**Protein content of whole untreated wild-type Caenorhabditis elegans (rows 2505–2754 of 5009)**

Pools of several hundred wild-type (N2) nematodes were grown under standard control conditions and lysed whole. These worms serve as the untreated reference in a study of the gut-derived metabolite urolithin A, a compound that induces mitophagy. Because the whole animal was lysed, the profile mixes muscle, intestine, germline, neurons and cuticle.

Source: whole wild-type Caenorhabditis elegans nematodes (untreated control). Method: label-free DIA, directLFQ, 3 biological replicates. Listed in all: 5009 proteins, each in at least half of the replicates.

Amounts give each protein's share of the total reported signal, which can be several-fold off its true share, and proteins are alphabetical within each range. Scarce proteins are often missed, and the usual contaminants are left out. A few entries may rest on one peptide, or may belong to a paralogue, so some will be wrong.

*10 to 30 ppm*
• acbp-1 – Acyl-CoA-binding protein homolog 1 [O01805]
• acdh-8 – medium-chain acyl-CoA dehydrogenase [Q21243]
• acs-21 – Fatty Acid CoA Synthetase family [O16481]
• acsd-1 – 2-amino-3-carboxymuconate-6-semialdehyde decarboxylase [Q8T8B9]
• adr-2 – Double-stranded RNA-specific adenosine deaminase adr-2 [Q22618]
• air-1 – Aurora kinase [G5EDL3]
• algn-11 – GDP-Man:Man(3)GlcNAc(2)-PP-Dol alpha-1,2-mannosyltransferase [P53993]
• algn-2 – Alpha-1,3/1,6-mannosyltransferase ALG2 [Q19265]
• alh-11 – Aldehyde dehydrogenase domain-containing protein [Q20352]
• aly-1 – Chromatin target of PRMT1 protein C-terminal domain-containing protein [Q17561]
• aman-1 – Alpha-mannosidase [Q20829]
• amt-4 – Ammonium transporter [Q17663]
• aqp-2 – Aquaporin-9 [Q17571]
• asns-2 – Asparagine synthetase [glutamine-hydrolyzing] [Q21463]
• ath-1 – palmitoyl-protein hydrolase [A0A061ACY0]
• B0280.9 – U3 small nucleolar RNA-associated protein 18 homolog [P42000]
• B0464.9 – Probable protein phosphatase methylesterase 1 [Q9BIB3]
• B0507.2 – BRO1 domain-containing protein BROX homolog [Q22885]
• bet-1 – Bromodomain-containing protein bet-1 [Q95Y80]
• C01G8.1 – Uncharacterized protein [P91011]
• C02C2.6 – TIP41-like protein [P34274]
• C05C8.1 – ATP synthase subunit s, mitochondrial [O16314]
• C05C8.7 – mannose-6-phosphate isomerase [O16315]
• C08F8.9 – Uncharacterized protein [Q7YX96]
• C12D12.1 – IgGFc_binding domain-containing protein [H2KYQ3]
• C13B4.1 – DOMON domain-containing protein [A0A486WXC8]
• C17G10.1 – uS12 prolyl 3-hydroxylase [Q09973]
• C24B9.3 – VWFA domain-containing protein [O76430]
• C28C12.12 – DUF4806 domain-containing protein [Q95QT5]
• C29F3.7 – CUB-like domain-containing protein [O17616]
• C35D10.1 – ER membrane protein complex subunit 7 homolog [Q8WQG1]
• C35D10.5 – Ubiquinol-cytochrome c chaperone domain-containing protein [Q18485]
• C35D10.6 – NADP-dependent oxidoreductase domain-containing protein [Q18483]
• C44B7.11 – Putative endoplasmic reticulum metallopeptidase 1-B [Q18600]
• C47D12.2 – Dymeclin [Q18668]
• C50F4.1 – CHK kinase-like domain-containing protein [Q18739]
• C53D5.5 – Gamma-glutamyltranspeptidase 1 [Q9N5V4]
• C56G2.3 – Uncharacterized protein C56G2.3 [Q09287]
• ccf-1 – CCR4-NOT transcription complex subunit 7 [Q17345]
• ccr-4 – poly(A)-specific ribonuclease [B3GWC3]
• cdd-1 – Cytidine deaminase [Q22922]
• CELE_D1022.4 – Dienelactone hydrolase domain-containing protein [Q18926]
• CELE_D2023.6 – ABC1 atypical kinase-like domain-containing protein [O17735]
• CELE_F02E9.1 – Vacuolar ATPase assembly protein VMA22 [O01314]
• CELE_F02E9.10 – WD_REPEATS_REGION domain-containing protein [A5Z2V7]
• CELE_F29C6.1 – TCTP domain-containing protein [G5ECA2]
• CELE_F30A10.9 – PIN domain-containing protein [Q93638]
• CELE_F31D4.2 – Sugar phosphate phosphatase [O45417]
• CELE_F33H2.6 – Regulator of microtubule dynamics protein 1 [O62216]
• CELE_F36A2.11 – BAR domain-containing protein [Q9XVN7]
• CELE_F41E6.12 – DUF19 domain-containing protein [O16465]
• CELE_F48C1.6 – OCIA domain-containing protein [O01572]
• CELE_F53H1.4 – PHD-type domain-containing protein [O45075]
• CELE_F54A3.2 – TOG domain-containing protein [Q9N4J7]
• CELE_F55A12.5 – Telomere_reg-2 domain-containing protein [O01756]
• CELE_F58B3.6 – Interferon-related developmental regulator N-terminal domain-containing protein [Q20965]
• CELE_H34I24.2 – CUB domain-containing protein [O76672]
• CELE_K07A1.10 – Large ribosomal subunit protein mL64 [P90915]
• CELE_K07A12.1 – Nulp1-pending protein [P90919]
• CELE_K07C5.3 – PARP-type domain-containing protein [Q21275]
• CELE_K11H12.7 – Protein sleepless [P91372]
• CELE_M04B2.4 – FAD-dependent oxidoreductase domain-containing protein 1 [Q21504]
• CELE_R11H6.5 – DZF domain-containing protein [O62349]
• CELE_R186.8 – 39S ribosomal protein L33, mitochondrial [Q7YTL0]
• CELE_T21C9.6 – Phosphoenolpyruvate synthase [Q22649]
• CELE_T22H9.1 – rRNA biogenesis protein RRP36 [Q8MNX1]
• CELE_VM106R.1 – BTB domain-containing protein [A0PD34]
• CELE_W01F3.2 – Uncharacterized protein [O62390]
• CELE_W03F8.4 – EKC/KEOPS complex subunit TPRKB [O44566]
• CELE_W05F2.6 – RRM domain-containing protein [Q9TYT7]
• CELE_W06E11.1 – RNB domain-containing protein [Q23206]
• CELE_W08F4.5 – Nodule-specific Glycine Rich Peptide [O02105]
• CELE_Y110A7A.15 – Similarity [H2KZ41]
• CELE_Y119D3B.12 – LUC7 related splicing factor homolog [H2L0S8]
• CELE_Y38E10A.24 – Complex I-B12 [Q9NAI7]
• CELE_Y39A1A.22 – Xenotropic and polytropic retrovirus receptor 1 homolog [Q9XX10]
• CELE_Y39B6A.1 – Histidine-rich glycoprotein-like [Q9NES7]
• CELE_Y39G10AL.1 – Tropomyosin [Q9N402]
• CELE_Y49E10.16 – Fungal lipase-type domain-containing protein [Q9XTU5]
• CELE_Y49E10.4 – protein disulfide-isomerase [Q9XTU8]
• CELE_Y49F6B.2 – Fcf2 pre-rRNA processing C-terminal domain-containing protein [Q9N4U1]
• CELE_Y54E5A.5 – Polysaccharide biosynthesis domain-containing protein [Q9XWK2]
• CELE_Y57G11A.2 – Vitelline membrane outer layer protein 1 [G5EBG1]
• CELE_Y71H2AM.1 – N(6)-L-threonylcarbamoyladenine synthase [Q9BL28]
• CELE_ZK228.3 – YitH/HolE acetyltransferase (GNAT) domain-containing protein [O46009]
• CELE_ZK228.4 – N-acetyltransferase domain-containing protein [A5Z2W6]
• CELE_ZK742.3 – NADH:flavin oxidoreductase/NADH oxidase N-terminal domain-containing protein [Q23090]
• cgr-1 – CRAL-TRIO domain-containing protein [Q22824]
• cni-1 – Protein cornichon homolog 1 [Q22361]
• cogc-6 – Conserved oligomeric Golgi complex subunit 6 [Q21270]
• col-98 – Nematode cuticle collagen N-terminal domain-containing protein [O17805]
• cox-15 – EOG090X04TT [Q22251]
• cox-6A – Cytochrome c oxidase subunit 6A, mitochondrial [Q20779]
• crld-1 – Protein disulfide isomerase crld-1 [Q19267]
• cyl-1 – Cyclin L homolog cyl-1 [G5EBX3]
• cyp-31a2 – CYtochrome P450 family [G5EGT6]
• cytb-5.2 – Cytochrome b5 heme-binding domain-containing protein [O01816]
• D1044.1 – Uncharacterized kinase-like protein D1044.1 [P41949]
• daz-1 – DAZ protein 1 [Q20870]
• dbr-1 – Lariat debranching enzyme [Q966M6]
• dcr-1 – Endoribonuclease dcr-1 [P34529]
• dcs-1 – m7GpppX diphosphatase [G5EFS4]
• denn-4 – DENN domain type RAB GEF [U4PBM1]
• dhps-1 – Deoxyhypusine synthase [Q9XXJ0]
• dhs-19 – DeHydrogenases, Short chain [Q22392]
• dph-5 – diphthine methyl ester synthase [Q17514]
• eak-7 – MTOR-associated protein MEAK7 [Q21342]
• efk-1 – Eukaryotic elongation factor 2 kinase [O01991]
• egg-6 – Leucine-rich repeat-containing protein egg-6 [P90920]
• eif-2bbeta – Translation initiation factor eIF2B subunit beta [Q9XWD5]
• elo-5 – Long chain fatty acid elongase 5 [Q20300]
• emb-27 – Cell division cycle protein 16 homolog [G5EG38]
• emc-3 – ER membrane protein complex subunit 3 [Q9U1X6]
• erd-2.1 – ER lumen protein-retaining receptor erd-2.1 [P48583]
• erd-2.2 – ER lumen protein-retaining receptor erd-2.2 [Q09473]
• evl-14 – Cnd1 domain-containing protein [G5EC05]
• exc-14 – RING-type domain-containing protein [O44624]
• exo-3 – exodeoxyribonuclease III [G5EBR7]
• exos-4.1 – Putative exosome complex component RRP41 [Q17533]
• F12F6.7 – Probable DNA polymerase delta small subunit [Q19366]
• F37A4.1 – Uncharacterized protein F37A4.1 [P41879]
• F46F11.1 – Inositol hexakisphosphate and diphosphoinositol-pentakisphosphate kinase [P91309]
• F55C10.4 – Glycosyltransferase family 92 protein F55C10.4 [Q20806]
• far-6 – Fatty-acid and retinol-binding protein 1 [Q9XUB7]
• fat-7/fat-6 – Delta(9)-fatty-acid desaturase fat-7 [G5EGH6]
• fbxc-29 – F-box C protein [A3KFD9]
• fbxl-3 – Putative RNA-binding protein EEED8.10 [Q09299]
• fce-1 – CAAX prenyl protease 1 homolog [Q9XVE5]
• fecl-1 – FErroChelatase-Like [G5EBW5]
• gba-4 – Putative glucosylceramidase 4 [Q9UB00]
• gex-2 – Cytoplasmic FMR1-interacting protein homolog [O44518]
• gex-4 – GPN-loop GTPase 3 [Q9XW68]
• gip-2 – Gamma-tubulin interacting protein 2 [G5EF84]
• gln-1 – glutamine synthetase [Q95YD1]
• gly-10 – Putative polypeptide N-acetylgalactosaminyltransferase 10 [O45947]
• gly-4 – Polypeptide N-acetylgalactosaminyltransferase 4 [Q8I136]
• gna-2 – glucosamine-phosphate N-acetyltransferase [G5EC27]
• gsa-1 – Guanine nucleotide-binding protein G(s) subunit alpha [Q7KPV0]
• gst-20 – glutathione transferase [G5EC71]
• gtf-2f1 – Transcription initiation factor IIF subunit alpha [Q17558]
• gut-2 – U6 snRNA-associated Sm-like protein LSm2 [P92022]
• haf-3 – ABC transmembrane type-1 domain-containing protein [O17895]
• hmg-1.2 – High mobility group protein 1.2 [Q09390]
• hpo-35 – PB1 domain-containing protein [Q93726]
• hsp-17 – SHSP domain-containing protein [Q20660]
• imb-2 – Importin N-terminal domain-containing protein [A0A131MBF9]
• ints-3 – SOSS complex subunit A homolog [W6RQY9]
• inx-14 – Innexin-14 [O62136]
• inx-16 – Innexin-16 [O61787]
• jhdm-1 – JmjC domain-containing histone demethylation protein 1 [Q95Q98]
• K02C4.3 – Probable ubiquitin carboxyl-terminal hydrolase K02C4.3 [Q09931]
• klo-1 – Glycoside hydrolase family 1 protein [Q18758]
• klp-16 – Kinesin like protein [G5ECC0]
• let-611 – DNA-directed RNA polymerase III subunit RPC3 [Q8IG67]
• lig-1 – DNA ligase 1 [Q27474]
• lin-10 – Protein lin-10 [O17583]
• lpd-9 – LiPid Depleted [Q22641]
• lpin-1 – LNS2/PITP domain-containing protein [Q9XXT5]
• mans-1 – alpha-1,2-Mannosidase [P90787]
• mip-1 – HTH OST-type domain-containing protein [Q18509]
• moc-1 – MoaB/Mog domain-containing protein [G5EGH2]
• mog-5 – Probable pre-mRNA-splicing factor ATP-dependent RNA helicase mog-5 [Q09530]
• mpdu-1 – Mannose-P-dolichol utilization defect 1 protein homolog [Q20157]
• mpst-3 – thiosulfate sulfurtransferase [H9G340]
• mrpl-20 – Mitochondrial Ribosomal Protein, Large [Q9NAG2]
• mrpl-48 – Small ribosomal subunit protein uS10 domain-containing protein [O44159]
• mrps-28 – Mitochondrial Ribosomal Protein, Small [Q9XWP0]
• mrt-1 – 5' exonuclease Apollo [Q8T3E0]
• mspn-1 – Mitochondrial sorting homolog [P54815]
• ncam-1 – NCAM (Neural cell adhesion molecule) homolog [Q8MQ86]
• ndua-8 – NADH dehydrogenase [ubiquinone] 1 alpha subcomplex subunit 8 [Q9BL03]
• ndub-7 – NADH dehydrogenase [ubiquinone] 1 beta subcomplex subunit 7 [P90789]
• nduf-5 – NADH dehydrogenase [ubiquinone] iron-sulfur protein 5 [Q9N3D9]
• nlp-24 – Neuropeptide-Like Protein [Q20011]
• nova-1 – K Homology domain-containing protein [A0A4V0ILI5]
• nspg-7.1 – DUF19 domain-containing protein [O01254]
• nstp-4 – UDP-N-acetylglucosamine/UDP-N-acetylgalactosamine transporter nstp-4 [O16658]
• nstp-5 – UDP-galactose transporter [O02345]
• pafo-1 – RNA polymerase II-associated factor 1 homolog [P90783]
• patr-1 – Protein PAT1 homolog 1 [Q20374]
• perm-3 – ER membrane protein complex subunit 4 [Q9N4N3]
• pgp-6 – p-GlycoProtein related [Q22656]
• phat-4 – ShKT domain-containing protein [O16424]
• phf-5 – PHD finger-like domain-containing protein 5A [G5EBY6]
• phyh-1 – phytanoyl-CoA dioxygenase [O62514]
• pkc-3 – Protein kinase C-like 3 [Q19266]
• pkn-1 – protein kinase C [A0A4V0ILM7]
• plc-4 – Phosphoinositide phospholipase C [Q21754]
• plk-2 – Serine/threonine-protein kinase plk-2 [Q9N2L7]
• pmk-1 – Mitogen-activated protein kinase pmk-1 [Q17446]
• pnn-1 – Pinin/SDK/MemA protein domain-containing protein [Q95ZQ5]
• pnpt-1 – polyribonucleotide nucleotidyltransferase [Q965N3]
• pro-1 – Pre-rRNA-processing protein pro-1 [Q22006]
• prx-3 – Peroxisomal biogenesis factor 3 [Q18028]
• psmd-9 – Probable 26S proteasome non-ATPase regulatory subunit 9 [Q10920]
• ptd-2 – SSD domain-containing protein [Q19153]
• ptr-23 – SSD domain-containing protein [G5EE13]
• qns-1 – Glutamine-dependent NAD(+) synthetase [Q9XXK6]
• R05G6.4 – Nitric oxide synthase-interacting protein homolog [Q21755]
• R107.2 – ATP-dependent (S)-NAD(P)H-hydrate dehydratase [P32740]
• rab-14 – Ras-related protein Rab-14 [Q93874]
• rbx-1 – RING-box protein 1 [Q23457]
• rhgf-3 – DH domain-containing protein [A0A0K3AQN0]
• rrp-8 – Ribosomal RNA-processing protein 8 [O44410]
• rtfo-1 – RNA polymerase-associated protein RTF1 homolog [G5EBY0]
• scav-3 – Sensory neuron membrane protein 2 [Q9XTT3]
• sdc-2 – Sex determination and dosage compensation protein sdc-2 [G5EBL3]
• sek-1 – Dual specificity mitogen-activated protein kinase kinase sek-1 [G5EDF7]
• sep-1 – Separin homolog sep-1 [G5ED39]
• set-26 – Histone-lysine N-methyltransferase set-26 [Q9U263]
• skat-1 – Probable amino acid transporter skat-1 [P34479]
• skr-18 – Skp1-related protein [Q8WSN2]
• slc-5a12 – Sodium-dependent multivitamin transporter [Q23616]
• spas-1 – Spastin homolog [Q8MNV0]
• spot-1 – Putative methyltransferase spot-1 [Q10950]
• spsp-1 – Expressed conserved protein [Q19138]
• sqv-6 – Xylosyltransferase sqv-6 [Q965Q8]
• src-1 – Tyrosine protein-kinase src-1 [G5EE56]
• str-176 – Major facilitator superfamily (MFS) profile domain-containing protein [G4S3P8]
• suf-1 – Suppressor of forked domain-containing protein [Q19866]
• sup-35 – Regulator of microtubule dynamics protein 1 [Q9XWK6]
• symk-1 – DUF3453 domain-containing protein [O16929]
• syp-1 – Synaptonemal complex protein SYP-1 [G5EGS8]
• T09B9.4 – Uncharacterized protein T09B9.4 [Q09350]
• T19C3.4 – Uncharacterized protein T19C3.4 [Q10010]
• tag-267 – Major sperm protein [Q23205]
• tdp-1 – Tar DNA-binding protein homolog 1 [D0VWM8]
• tgt-2 – Queuine tRNA-ribosyltransferase accessory subunit 2 [Q9NEU3]
• tmem-24 – C2 domain-containing protein [H2KYE1]
• tpst-1 – Protein-tyrosine sulfotransferase A [O77081]
• trmt-6 – tRNA (adenine(58)-N(1))-methyltransferase non-catalytic subunit TRM6 [Q94416]
• trpp-3 – Trafficking protein particle complex subunit 3 homolog [P34605]
• tspo-1 – TspO/MBR family protein [C7FZU5]
• ttr-47 – Transthyretin-like family protein [O61977]
• ubr-4 – UBR-type domain-containing protein [A0A0S4XR36]
• ugt-13 – glucuronosyltransferase [Q9TXZ6]
• ulp-2 – Ubiquitin-like protease 2 [Q23238]
• unc-59 – Septin [Q9U334]
• unc-73 – CRAL-TRIO domain-containing protein [O61528]
• unc-95 – LIM domain-containing protein unc-95 [Q9NEZ5]
• usp-3 – Ubiquitin carboxyl-terminal hydrolase [Q9GRV2]
• usp-50 – ubiquitinyl hydrolase 1 [G5EBW2]
• vacl-14 – Protein VAC14 homolog [Q21225]
• vps-20 – Charged multivesicular body protein 6 [Q9BL60]
• wbp-11 – WW domain-binding protein wbp-11 [Q09556]
• wwp-1 – E3 ubiquitin-protein ligase wwp-1 [Q9N2Z7]
• Y48A5A.1 – Protein SHQ1 homolog [Q9TYM6]
• Y82E9BR.3 – ATP synthase c subunit [Q9BKS0]
• zhit-3 – Box C/D snoRNA protein 1 [Q23644]
• ZK370.4 – Patatin-like phospholipase domain-containing protein ZK370.4 [Q02331]